# get4 (Golgi to ER traffic protein 4 homolog), Danio rerio

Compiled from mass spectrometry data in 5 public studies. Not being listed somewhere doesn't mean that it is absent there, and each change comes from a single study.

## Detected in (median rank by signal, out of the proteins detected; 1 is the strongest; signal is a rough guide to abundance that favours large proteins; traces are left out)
- embryo  no. 1900 of 3800 (1 study)
- PAC2 cells  no. 2700 of 6400 (1 study)
- atrium  no. 3400 of 5300 (1 study)
- sperm  no. 3300 of 4700 (1 study)
- ventricle  no. 3400 of 5000 (1 study)
- larval trunk  no. 4600 of 6800 (1 study)